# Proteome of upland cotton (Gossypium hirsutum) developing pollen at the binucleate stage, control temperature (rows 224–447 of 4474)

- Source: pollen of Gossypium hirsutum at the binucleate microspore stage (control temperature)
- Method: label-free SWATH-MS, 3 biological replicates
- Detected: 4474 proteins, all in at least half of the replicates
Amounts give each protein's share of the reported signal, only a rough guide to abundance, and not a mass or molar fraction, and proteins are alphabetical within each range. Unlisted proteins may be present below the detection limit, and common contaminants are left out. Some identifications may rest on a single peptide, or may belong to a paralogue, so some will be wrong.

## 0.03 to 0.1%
A0A1U8HTH2; A0A1U8IJ50; A0A1U8J1D0; A0A1U8JT87; A0A1U8JTX0; A0A1U8KSH9; A0A1U8LGR4; A0A1U8LU39; A0A1U8LWB2; A0A1U8M0W3; A0A1U8MFD7; A0A1U8MHW8; A0A1U8MSC4; A0A1U8N204; A0A1U8N4I9; A0A1U8N4S6; A0A1U8N5K1.
A0A1U8NH92; A0A1U8P7U7; A0A1U8PW33; ADF2 (Actin depolymerizing factor 2); ARF1 (ADP-ribosylation factor); atp1 (ATP synthase subunit alpha); FER2 (Ferritin); FSltp1 (Non-specific lipid-transfer protein); LOC107886252 (Glutamate dehydrogenase); LOC107886685 (Mg-protoporphyrin IX chelatase); LOC107886698 (Pyruvate dehydrogenase E1 component subunit beta); LOC107887161 (3,4-dihydroxy-2-butanone kinase isoform X1); LOC107888070 (LOW QUALITY PROTEIN: 4-coumarate--CoA ligase-like 1); LOC107888168 (Thaumatin-like protein 1b); LOC107888373 (Proteasome subunit beta); LOC107888724 (NADPH-dependent aldo-keto reductase, chloroplastic); LOC107888983 (Plastid-lipid-associated protein, chloroplastic).
LOC107889553 (monodehydroascorbate reductase (NADH)); LOC107890531 (2,3-dimethylmalate lyase isoform X1); LOC107890591 (Chaperonin CPN60-2, mitochondrial); LOC107890655 (Hsp70-Hsp90 organizing protein 3); LOC107890794 (60S acidic ribosomal protein P1-like); LOC107890863 (dihydropyrimidine dehydrogenase (NADP(+))); LOC107890888 (1-deoxy-D-xylulose-5-phosphate reductoisomerase); LOC107891029 (Arginine biosynthesis bifunctional protein ArgJ, chloroplastic); LOC107891077 (uracil phosphoribosyltransferase); LOC107891252 (Riboflavin synthase isoform X3); LOC107891383 (Alkaline/neutral invertase); LOC107891824 (Plastid-lipid-associated protein, chloroplastic); LOC107891859 (Peroxisomal fatty acid beta-oxidation multifunctional protein MFP2 isoform X1); LOC107892352 (3'(2'),5'-bisphosphate nucleotidase); LOC107893151 (5-methyltetrahydropteroyltriglutamate--homocysteine S-methyltransferase); LOC107893427 (40S ribosomal protein S12); LOC107893487 (Proteasome subunit beta).
LOC107894283 (40S ribosomal protein S16-like); LOC107896384 (Aspartyl protease AED3); LOC107897078 (UPF0587 protein C1orf123 homolog); LOC107897499 (Aspartic proteinase nepenthesin-1); LOC107897861 (Glutaredoxin-C4); LOC107898498 (60S ribosomal protein L4); LOC107898761 (Dolichyl-diphosphooligosaccharide--protein glycosyltransferase 48 kDa subunit); LOC107898951 (Thioredoxin 1); LOC107900603 (aldehyde dehydrogenase (NAD(+))); LOC107900854 (Uncharacterized protein isoform X1); LOC107901597 (Leucine aminopeptidase 1); LOC107901696 (60S ribosomal protein L11); LOC107901902 (oligopeptidase A); LOC107903514 (NAD(P)H dehydrogenase (quinone)); LOC107903915 (Aconitate hydratase); LOC107904077 (Adenosine kinase); LOC107904720 (Xylose isomerase).
LOC107904832 (3'-N-debenzoyl-2'-deoxytaxol N-benzoyltransferase); LOC107904880 (50S ribosomal protein L21, chloroplastic); LOC107905224 (Protein disulfide-isomerase); LOC107905325 (Carbonic anhydrase); LOC107905675 (Short-chain dehydrogenase/reductase SDRA isoform X1); LOC107905948 (Probable calcium-binding protein CML13); LOC107906140 (RuBisCO large subunit-binding protein subunit beta, chloroplastic); LOC107906306 (methionine S-methyltransferase); LOC107907252 (26S proteasome regulatory subunit 8 homolog A); LOC107907357 (GDSL esterase/lipase At1g29660); LOC107908578 (LL-diaminopimelate aminotransferase, chloroplastic isoform X2); LOC107908705 (monodehydroascorbate reductase (NADH)); LOC107909029 (Succinate--CoA ligase [ADP-forming] subunit alpha, mitochondrial); LOC107909829 (Thioredoxin O1, mitochondrial); LOC107910005 (Long-chain-fatty-acid--CoA ligase); LOC107910055 (Pyrophosphate--fructose 6-phosphate 1-phosphotransferase subunit beta); LOC107910232 (Probable enoyl-CoA hydratase 1, peroxisomal).
LOC107910378 (Proteasome subunit beta); LOC107910462 (60S ribosomal protein L3); LOC107910553 (Dihydrolipoyl dehydrogenase); LOC107910684 (Small nuclear ribonucleoprotein Sm D3); LOC107912059 (Calnexin homolog isoform X1); LOC107912169 (Glycerol-3-phosphate acyltransferase, chloroplastic); LOC107912205 (GTP-binding protein YPTM2); LOC107912923 (Glutelin type-B 5); LOC107913084 (glucose-6-phosphate 1-epimerase); LOC107913790 (Calcyclin-binding protein); LOC107913912 (Cytochrome c oxidase subunit 5b-2, mitochondrial); LOC107914045 (Dihydrolipoamide acetyltransferase component of pyruvate dehydrogenase complex); LOC107914214 (Prohibitin); LOC107914343 (Calcium-transporting ATPase); LOC107915031 (Fasciclin-like arabinogalactan protein 14); LOC107915059 (acetyl-CoA C-acyltransferase); LOC107915706 (ADP/ATP translocase).
LOC107917733 (Protein DJ-1 homolog B); LOC107917747 (Malate dehydrogenase); LOC107917815 (NAD(P)H dehydrogenase (quinone)); LOC107917962 (Catalase); LOC107918077 (Indole-3-acetic acid-amido synthetase GH3.6); LOC107919478 (LOW QUALITY PROTEIN: heat shock cognate protein 80); LOC107919942 (Proteasome subunit beta); LOC107919978 (Fructose-bisphosphate aldolase); LOC107920705 (Protein ASPARTIC PROTEASE IN GUARD CELL 1); LOC107920740 (ACT domain-containing protein ACR); LOC107920754 (Reactive Intermediate Deaminase A, chloroplastic); LOC107920932 (glucan endo-1,3-beta-D-glucosidase); LOC107921145 (Villin-2); LOC107921978 (glycerophosphodiester phosphodiesterase); LOC107922007 (Gamma carbonic anhydrase 1, mitochondrial); LOC107922096 (Phosphoglycerate kinase); LOC107922229 (T-complex protein 1 subunit epsilon).
LOC107922329 (Peptidyl-prolyl cis-trans isomerase); LOC107922367 (Isoflavone reductase-like protein); LOC107922505 (Protein disulfide-isomerase); LOC107923333 (Cytochrome P450 704C1); LOC107923615 (15.7 kDa heat shock protein, peroxisomal); LOC107924091 (Glutathione reductase); LOC107924317 (L-ascorbate peroxidase); LOC107924346 (Cytochrome b561 and DOMON domain-containing protein); LOC107924402 (Citrate synthase); LOC107924457 (NADH dehydrogenase [ubiquinone] 1 alpha subcomplex subunit 9, mitochondrial); LOC107926100 (2-methylene-furan-3-one reductase); LOC107926568 (Glyceraldehyde-3-phosphate dehydrogenase); LOC107927492 (2-alkenal reductase (NADP(+)-dependent)); LOC107928094 (UDP-glucose 4,6-dehydratase); LOC107928204 (monodehydroascorbate reductase (NADH)); LOC107928243 (40S ribosomal protein S19-3); LOC107928468 (Pectinesterase inhibitor domain-containing protein).
LOC107928649 (Electron transfer flavoprotein subunit alpha); LOC107929553 (NAC domain-containing protein 14 isoform X2); LOC107930114 (ATP-dependent Clp protease proteolytic subunit); LOC107930150 (NPL4-like protein 1); LOC107930277 (Protein BOBBER 1); LOC107930399 (Obg-like ATPase 1); LOC107930881 (40S ribosomal protein S21); LOC107932458 (actin); LOC107932487 (Ferredoxin); LOC107932508 (Beta-galactosidase); LOC107932784 (aspartate carbamoyltransferase); LOC107932824 (Aldehyde oxidase GLOX1); LOC107933427 (Ubiquitin thioesterase OTU); LOC107933490 (Glutamate dehydrogenase); LOC107933993 (Polygalacturonase); LOC107934393 (Major pollen allergen Ole e 10); LOC107934395 (glucan endo-1,3-beta-D-glucosidase).
LOC107935273 (Lysosomal Pro-X carboxypeptidase); LOC107935967 (40S ribosomal protein S28); LOC107936427 (Hydroxymethylglutaryl-CoA synthase); LOC107936626 (Beta-glucosidase 44); LOC107937367 (Phospholipase D); LOC107938221 (Anthocyanidin reductase 2); LOC107938717 (UDP-glycosyltransferase 92A1 isoform X1); LOC107938864 (LL-diaminopimelate aminotransferase, chloroplastic isoform X1); LOC107939256 (Formate--tetrahydrofolate ligase); LOC107939768 (Acetylornithine deacetylase); LOC107939882 (Protein transport protein SEC13 homolog B); LOC107940278 (peptidylprolyl isomerase); LOC107940742 (Beta-xylosidase/alpha-L-arabinofuranosidase 2); LOC107941000 (Tetraketide alpha-pyrone reductase 1); LOC107941785 (60S ribosomal protein L34-1); LOC107941848 (60S ribosomal protein L23A-like); LOC107941914 (glucan endo-1,3-beta-D-glucosidase).
LOC107941996 (leucine--tRNA ligase); LOC107942044 (Probable 2-oxoglutarate-dependent dioxygenase AOP1 isoform X3); LOC107942418 (Protein trichome birefringence-like 43 isoform X1); LOC107942733 (glycerol-1-phosphatase); LOC107942991 (Late embryogenesis abundant protein); LOC107943319 (Glucose-6-phosphate isomerase); LOC107943554 (Endo-1,31,4-beta-D-glucanase); LOC107943635 (Actin-like); LOC107944889 (Gamma carbonic anhydrase-like 1, mitochondrial); LOC107945048 (Peptidyl-prolyl cis-trans isomerase); LOC107945161 (Phospholipase A-2-activating protein); LOC107945797 (3-dehydroquinate synthase); LOC107945987 (proline--tRNA ligase); LOC107946467 (phosphoenolpyruvate carboxylase); LOC107946580 (Aldehyde oxidase GLOX); LOC107947218 (Starch synthase, chloroplastic/amyloplastic); LOC107947528 (Cytochrome P450 703A2).
LOC107948871 (Protein SLOW GREEN 1, chloroplastic); LOC107948874 (diaminopimelate epimerase); LOC107949282 (Uncharacterized protein isoform X1); LOC107949645 (Elongation factor Tu); LOC107950292 (Glutelin type-D 1); LOC107950394 (inositol-3-phosphate synthase); LOC107950744 (Ubiquitin-conjugating enzyme E2-17 kDa-like); LOC107951081 (Proteasome subunit alpha type); LOC107952016 (alcohol dehydrogenase); LOC107952577 (aminocyclopropanecarboxylate oxidase); LOC107953478 (phosphoserine phosphatase); LOC107953900 (17.1 kDa class II heat shock protein); LOC107953903 (Omega-amidase, chloroplastic); LOC107953985 (Chloroplast envelope quinone oxidoreductase homolog); LOC107954570 (transketolase); LOC107954789 (14-3-3 protein 4); LOC107955090 (phosphoserine transaminase).
LOC107955620 (phosphoserine transaminase); LOC107956470 (Methyltransferase); LOC107957386 (Chorismate synthase); LOC107957560 (Pathogenesis-related thaumatin-like protein 3.5); LOC107958718 (arginine--tRNA ligase); LOC107958855 (17.3 kDa class II heat shock protein); LOC107959027 (60S ribosomal protein L12-3); LOC107959115 (Triosephosphate isomerase, cytosolic); LOC107959311 (ADP/ATP translocase); LOC107959679 (V-type proton ATPase subunit D-like); LOC107961044 (NADH dehydrogenase [ubiquinone] flavoprotein 2, mitochondrial); LOC107961664 (Leucine aminopeptidase 1); LOC107961710 (peptidylprolyl isomerase); LOC107962236 (Glyceraldehyde-3-phosphate dehydrogenase); LOC107962788 (Eukaryotic translation initiation factor 3 subunit I); LOC107962865 (Serine hydroxymethyltransferase); LOC121212221 (Cyclase-like protein 2).
nad9 (NADH dehydrogenase [ubiquinone] iron-sulfur protein 3); PLDalpha (Phospholipase D); psmB1 (Proteasome subunit beta).